## dnaaf2 (Protein kintoun), Xenopus laevis

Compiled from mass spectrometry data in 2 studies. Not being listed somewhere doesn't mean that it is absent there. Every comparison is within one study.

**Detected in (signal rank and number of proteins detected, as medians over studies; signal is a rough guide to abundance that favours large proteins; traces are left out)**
oocytes | #3400 of 5100 (1 study)

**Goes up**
dexamethasone (24 h) vs not induced [Xenopus laevis A6-MCI kidney epithelial cells (inducible Multicilin)]: 1.8-fold (n=3)
dexamethasone (48 h) vs not induced [Xenopus laevis A6-MCI kidney epithelial cells (inducible Multicilin)]: 5.4-fold (n=3)
dexamethasone (72 h) vs not induced [Xenopus laevis A6-MCI kidney epithelial cells (inducible Multicilin)]: 5.2-fold (n=3)